**Candida albicans GIN4 (Serine/threonine-protein kinase GIN4)**

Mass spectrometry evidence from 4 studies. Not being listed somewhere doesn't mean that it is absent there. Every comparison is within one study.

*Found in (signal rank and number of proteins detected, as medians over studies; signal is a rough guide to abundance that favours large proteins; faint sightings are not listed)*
- cultured cells [no. 1700 of 3600 (3 studies, 1400 to 2000)]
- bone marrow-derived macrophages (Mus musculus with Candida albicans) [no. 5400 of 9300 (1 study)]

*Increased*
- Candida albicans SC5314 cells; Spider medium vs YNB minimal medium: 2.3x (n=4)